**Vaccinia virus OPG181, Protein OPG181 [Q01219]**

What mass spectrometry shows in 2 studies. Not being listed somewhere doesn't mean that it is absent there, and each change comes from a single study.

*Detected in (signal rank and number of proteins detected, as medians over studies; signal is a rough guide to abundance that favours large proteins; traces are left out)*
* HFFF-TERT fibroblasts (Homo sapiens with Vaccinia virus) | no. 470 of 7200 (1 study)

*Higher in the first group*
* vaccinia virus 4 h vs 18 h mock [human HFFF-TERT fibroblasts]: 4x (n=3)
* vaccinia virus 6 h vs 18 h mock [human HFFF-TERT fibroblasts]: 8.3x (n=3)
* vaccinia virus 8 h vs 18 h mock [human HFFF-TERT fibroblasts]: 10x (n=3)
* vaccinia virus 12 h vs 18 h mock [human HFFF-TERT fibroblasts]: 11x (n=3); this study has 3 more such comparisons
* vvDD-IL15 vaccinia virus infection vs mock [human PANC-1 pancreatic carcinoma cells]: 4.7x (n=4)
* vvDD-IL2 vaccinia virus infection vs mock [human PANC-1 pancreatic carcinoma cells]: 4.4x (n=4)